PE 24:0_22:6

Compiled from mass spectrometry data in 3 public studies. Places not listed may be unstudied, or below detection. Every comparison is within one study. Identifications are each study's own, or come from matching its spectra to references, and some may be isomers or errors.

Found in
  MIA PaCa-2 cells (Homo sapiens): 1 study
  RCC4 cells (Homo sapiens): 1 study
  brown adipose tissue (Mus musculus): 1 study